## PBANKA_0314700, replication factor C subunit 2, putative in Plasmodium berghei

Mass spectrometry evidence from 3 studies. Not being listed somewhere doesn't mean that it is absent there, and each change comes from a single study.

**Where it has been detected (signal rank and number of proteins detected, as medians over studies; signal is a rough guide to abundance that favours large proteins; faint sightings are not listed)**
schizonts	#680 of 1800 (1 study)
zygotes	#630 of 1200 (1 study)

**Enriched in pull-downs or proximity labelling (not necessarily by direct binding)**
mCherry-PP1c pull-down vs wild-type control pull-down — anti-RFP pull-downs from Plasmodium berghei ANKA gametocytes — 2.7-fold (n=5)